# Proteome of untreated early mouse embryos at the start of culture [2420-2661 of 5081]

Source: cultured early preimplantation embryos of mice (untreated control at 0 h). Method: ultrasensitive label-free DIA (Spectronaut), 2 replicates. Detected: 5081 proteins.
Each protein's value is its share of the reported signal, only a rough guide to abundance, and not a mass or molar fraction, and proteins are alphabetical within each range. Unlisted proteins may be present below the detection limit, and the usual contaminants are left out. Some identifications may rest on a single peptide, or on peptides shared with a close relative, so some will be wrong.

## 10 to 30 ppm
Gene	Name
Abcb8	Mitochondrial potassium channel ATP-binding subunit
Abcf2	ATP-binding cassette sub-family F member 2
Abhd13	Protein ABHD13
Acaa1b	3-ketoacyl-CoA thiolase B, peroxisomal
Acacb	Acetyl-CoA carboxylase 2
Ambra1	Activating molecule in BECN1-regulated autophagy protein 1
Ampd2	AMP deaminase 2
Ankle2	Ankyrin repeat and LEM domain-containing protein 2
Ankrd27	Ankyrin repeat domain-containing protein 27
Ap1s2	AP-1 complex subunit sigma-2
Ap3s1	AP-3 complex subunit sigma-1
Aph1c	Putative gamma-secretase subunit APH-1C
Aplf	Aprataxin and PNK-like factor
Arl6ip1	ADP-ribosylation factor-like protein 6-interacting protein 1
Atp1b1	Sodium/potassium-transporting ATPase subunit beta-1
B2m	Beta-2-microglobulin
Basp1	Brain acid soluble protein 1
Bet1	BET1 homolog
Bola1	BolA-like protein 1
C2cd2	C2 domain-containing protein 2
C3	Complement C3
Caprin2	Caprin-2
Carm1	Histone-arginine methyltransferase CARM1
Casp8	Caspase-8
Ccdc186	Coiled-coil domain-containing protein 186
Ccdc9	Coiled-coil domain-containing protein 9
Ccnb2	G2/mitotic-specific cyclin-B2
Ccz1	Vacuolar fusion protein CCZ1 homolog
Cdc42bpb	Serine/threonine-protein kinase MRCK beta
Cdk5rap3	CDK5 regulatory subunit-associated protein 3
Cenpu	Centromere protein U
Cep131	Centrosomal protein of 131 kDa
Cers2	Ceramide synthase 2
Cherp	Calcium homeostasis endoplasmic reticulum protein
Cldn4	Claudin-4
Clpp	ATP-dependent Clp protease proteolytic subunit, mitochondrial
Cmc4	Cx9C motif-containing protein 4
Cog4	Conserved oligomeric Golgi complex subunit 4
Cog5	Conserved oligomeric Golgi complex subunit 5
Cog6	Conserved oligomeric Golgi complex subunit 6
Col6a5	Collagen alpha-5(VI) chain
Cox7c	Cytochrome c oxidase subunit 7C, mitochondrial
Cpne1	Copine-1
Csnk2b	Casein kinase II subunit beta
Dbnl	Drebrin-like protein
Dcp1a	mRNA-decapping enzyme 1A
Dcxr	L-xylulose reductase
Ddx59	Probable ATP-dependent RNA helicase DDX59
Denr	Density-regulated protein
Derl1	Derlin-1
Dgat1	Diacylglycerol O-acyltransferase 1
Dip2b	Disco-interacting protein 2 homolog B
Dnajb1	DnaJ homolog subfamily B member 1
Dnajc11	DnaJ homolog subfamily C member 11
Dnal4	Dynein axonemal light chain 4
Dsp	Desmoplakin
Dtl	Denticleless protein homolog
Dusp12	Dual specificity protein phosphatase 12
Eed	Polycomb protein EED
Ehd1	EH domain-containing protein 1
Eif3d	Eukaryotic translation initiation factor 3 subunit D
Eif4g3	Eukaryotic translation initiation factor 4 gamma 3
Endog	Endonuclease G, mitochondrial
Epg5	Ectopic P granules protein 5 homolog
Epsti1	Epithelial-stromal interaction protein 1
Esyt2	Extended synaptotagmin-2
Exosc6	Exosome complex component MTR3
Exosc8	Exosome complex component RRP43
Exosc9	Exosome complex component RRP45
Faah	Fatty-acid amide hydrolase 1
Fbxo42	F-box only protein 42
Fmo5	Flavin-containing monooxygenase 5
Foxo3	Forkhead box protein O3
Fpgs	Folylpolyglutamate synthase, mitochondrial
Frmd8	FERM domain-containing protein 8
Fut11	GDP-fucose protein O-fucosyltransferase 4
Gga2	ADP-ribosylation factor-binding protein GGA2
Gigyf2	GRB10-interacting GYF protein 2
Gins3	DNA replication complex GINS protein PSF3
Gja1	Gap junction alpha-1 protein
Golph3	Golgi phosphoprotein 3
Gpat2	Glycerol-3-phosphate acyltransferase 2, mitochondrial
Gpx6	Glutathione peroxidase 6
Gss	Glutathione synthetase
Gtf2a1l	TFIIA-alpha and beta-like factor
Gtpbp1	GTP-binding protein 1
Gulo	L-gulonolactone oxidase
H2ac4	Histone H2A type 1-B
H2bc1	Histone H2B type 1-A
Haus8	HAUS augmin-like complex subunit 8
Hells	Lymphocyte-specific helicase
Hnrnpdl	Heterogeneous nuclear ribonucleoprotein D-like
Hnrnpl	Heterogeneous nuclear ribonucleoprotein L
Hspa1b	Heat shock 70 kDa protein 1B
Hyi	Putative hydroxypyruvate isomerase
Ier3ip1	Immediate early response 3-interacting protein 1
Ift22	Intraflagellar transport protein 22 homolog
Impa2	Inositol monophosphatase 2
Ints9	Integrator complex subunit 9
Jam3	Junctional adhesion molecule C
Kctd3	BTB/POZ domain-containing protein KCTD3
Kctd5	BTB/POZ domain-containing protein KCTD5
Khsrp	Far upstream element-binding protein 2
Kif20b	Kinesin-like protein KIF20B
Knstrn	Small kinetochore-associated protein
Kpna3	Importin subunit alpha-4
Kpna4	Importin subunit alpha-3
Lgalsl2	Galectin-like protein 2
Limk2	LIM domain kinase 2
Ltbp1	Latent-transforming growth factor beta-binding protein 1
Matr3	Matrin-3
Mcat	Malonyl-CoA-acyl carrier protein transacylase, mitochondrial
Mccc2	Methylcrotonoyl-CoA carboxylase beta chain, mitochondrial
Mcmbp	Mini-chromosome maintenance complex-binding protein
Mcts1	Malignant T-cell-amplified sequence 1
Meak7	MTOR-associated protein MEAK7
Med17	Mediator of RNA polymerase II transcription subunit 17
Med20	Mediator of RNA polymerase II transcription subunit 20
Mgat4a	Alpha-1,3-mannosyl-glycoprotein 4-beta-N-acetylglucosaminyltransferase A
Mia3	Transport and Golgi organization protein 1 homolog
Micos10	MICOS complex subunit Mic10
Mkrn2	E3 ubiquitin-protein ligase makorin-2
Mpc2	Mitochondrial pyruvate carrier 2
Mpi	Mannose-6-phosphate isomerase
Mrrf	Ribosome-recycling factor, mitochondrial
Msra	Mitochondrial peptide methionine sulfoxide reductase
Mtdh	Protein LYRIC
Mtres1	Mitochondrial transcription rescue factor 1
Mydgf	Myeloid-derived growth factor
Naa40	N-alpha-acetyltransferase 40
Nae1	NEDD8-activating enzyme E1 regulatory subunit
Ndufa1	NADH dehydrogenase [ubiquinone] 1 alpha subcomplex subunit 1
Ndufs5	NADH dehydrogenase [ubiquinone] iron-sulfur protein 5
Nemf	Ribosome quality control complex subunit NEMF
Nlrp9c	NACHT, LRR and PYD domains-containing protein 9C
Nmd3	60S ribosomal export protein NMD3
Nop56	Nucleolar protein 56
Nsdhl	Sterol-4-alpha-carboxylate 3-dehydrogenase, decarboxylating
Ntmt1	N-terminal Xaa-Pro-Lys N-methyltransferase 1
Nub1	NEDD8 ultimate buster 1
Nubp2	Cytosolic Fe-S cluster assembly factor NUBP2
Nudcd2	NudC domain-containing protein 2
Nup160	Nuclear pore complex protein Nup160
Nup43	Nucleoporin Nup43
Ostc	Oligosaccharyltransferase complex subunit OSTC
Pan2	PAN2-PAN3 deadenylation complex catalytic subunit Pan2
Parp1	Poly [ADP-ribose] polymerase 1
Pcyt1b	Choline-phosphate cytidylyltransferase B
Pde12	2',5'-phosphodiesterase 12
Pde3a	cGMP-inhibited 3',5'-cyclic phosphodiesterase 3A
Pds5b	Sister chromatid cohesion protein PDS5 homolog B
Pfkm	ATP-dependent 6-phosphofructokinase, muscle type
Pgbd5	PiggyBac transposable element-derived protein 5
Pgm3	Phosphoacetylglucosamine mutase
Picalm	Phosphatidylinositol-binding clathrin assembly protein
Pigu	GPI-anchor transamidase component PIGU
Pip4k2a	Phosphatidylinositol 5-phosphate 4-kinase type-2 alpha
Pla2g15	Lysosomal phospholipase A and acyltransferase
Plekha3	Pleckstrin homology domain-containing family A member 3
Pmpca	Mitochondrial-processing peptidase subunit alpha
Ppp1cb	Serine/threonine-protein phosphatase PP1-beta catalytic subunit
Ppp2r2d	Serine/threonine-protein phosphatase 2A 55 kDa regulatory subunit B delta isoform
Psip1	PC4 and SFRS1-interacting protein
Psrc1	Proline/serine-rich coiled-coil protein 1
Ptbp1	Polypyrimidine tract-binding protein 1
Ptpn23	Tyrosine-protein phosphatase non-receptor type 23
Ptpn6	Tyrosine-protein phosphatase non-receptor type 6
Q3UE31	Uncharacterized protein KIAA0930 homolog
Rab12	Ras-related protein Rab-12
Rabac1	Prenylated Rab acceptor protein 1
Rabgap1	Rab GTPase-activating protein 1
Rad21	Double-strand-break repair protein rad21 homolog
Ramac	RNA guanine-N7 methyltransferase activating subunit
Rbm26	RNA-binding protein 26
Rdh12	Retinol dehydrogenase 12
Reep6	Receptor expression-enhancing protein 6
Rela	Transcription factor p65
Rhoc	Rho-related GTP-binding protein RhoC
Rnf126	E3 ubiquitin-protein ligase RNF126
Rnf181	E3 ubiquitin-protein ligase RNF181
Rpl36a	Large ribosomal subunit protein eL42
Rps6kb2	Ribosomal protein S6 kinase beta-2
Safb	Scaffold attachment factor B1
Scg3	Secretogranin-3
Sdcbp2	Syntenin-2
Sec61g	Protein transport protein Sec61 subunit gamma
Selenof	Selenoprotein F
Sephs1	Selenide, water dikinase 1
Sfn	14-3-3 protein sigma
Sh3bp2	SH3 domain-binding protein 2
Skic8	Superkiller complex protein 8
Slc15a4	Solute carrier family 15 member 4
Slc25a22	Mitochondrial glutamate carrier 1
Slc25a48	Solute carrier family 25 member 48
Slc30a9	Proton-coupled zinc antiporter SLC30A9, mitochondrial
Slc44a1	Choline transporter-like protein 1
Smarca5	SWI/SNF-related matrix-associated actin-dependent regulator of chromatin subfamily A member 5
Smim8	Small integral membrane protein 8
Snrnp70	U1 small nuclear ribonucleoprotein 70 kDa
Snrpa1	U2 small nuclear ribonucleoprotein A'
Spryd7	SPRY domain-containing protein 7
Srpk2	SRSF protein kinase 2
Srsf6	Serine/arginine-rich splicing factor 6
Ssu72	RNA polymerase II subunit A C-terminal domain phosphatase SSU72
St7	Suppressor of tumorigenicity 7 protein
Stk24	Serine/threonine-protein kinase 24
Stk35	Serine/threonine-protein kinase 35
Stx12	Syntaxin-12
Stxbp1	Syntaxin-binding protein 1
Syt5	Synaptotagmin-5
Tbcb	Tubulin-folding cofactor B
Tcl1b5	Protein TCL1B5
Tdp2	Tyrosyl-DNA phosphodiesterase 2
Tex264	Testis-expressed protein 264 homolog
Tex30	Testis-expressed protein 30
Tgoln1	Trans-Golgi network integral membrane protein 1
Them4	Acyl-coenzyme A thioesterase THEM4
Timm23	Mitochondrial import inner membrane translocase subunit Tim23
Tmem109	Voltage-gated monoatomic cation channel TMEM109
Tmem165	Putative divalent cation/proton antiporter TMEM165
Tmem258	Dolichyl-diphosphooligosaccharide--protein glycosyltransferase subunit TMEM258
Tmem9	Proton-transporting V-type ATPase complex assembly regulator TMEM9
Trim32	E3 ubiquitin-protein ligase TRIM32
Trip4	Activating signal cointegrator 1
Trmt11	tRNA (guanine(10)-N(2))-methyltransferase TRMT11
Trnt1	CCA tRNA nucleotidyltransferase 1, mitochondrial
Tsc22d1	TSC22 domain family protein 1
Tspan33	Tetraspanin-33
Ttn	Titin
Ttyh3	Protein tweety homolog 3
Tubal3	Tubulin alpha chain-like 3
Txnrd3	Thioredoxin reductase 3
Ubac1	Ubiquitin-associated domain-containing protein 1
Ube2w	Ubiquitin-conjugating enzyme E2 W
Usp8	Ubiquitin carboxyl-terminal hydrolase 8
Vps50	Syndetin
Yipf1	Protein YIPF1
Yipf6	Protein YIPF6
Zbtb18	Zinc finger and BTB domain-containing protein 18
Zfand5	AN1-type zinc finger protein 5
Znf428	Zinc finger protein 428
Znf746	Zinc finger protein 746